## TG 20:3_40:7

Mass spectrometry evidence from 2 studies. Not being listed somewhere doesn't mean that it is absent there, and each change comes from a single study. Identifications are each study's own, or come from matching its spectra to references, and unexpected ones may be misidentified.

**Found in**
liver (Mus musculus)	1 study
liver tumor (Mus musculus)	1 study

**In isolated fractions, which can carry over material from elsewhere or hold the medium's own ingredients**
SH-SY5Y cells, endolysosomes (Homo sapiens)	1 study

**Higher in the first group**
liver of adult male C57BL/6N mice; high fat diet vs control diet, both PBS injected: 9.7× (n=4)
hepatocellular carcinoma tumor tissue of adult male C57BL/6N mice vs liver of adult male C57BL/6N mice; tumor vs adjacent liver, high fat diet with diethylnitrosamine: 2.9× (n=4)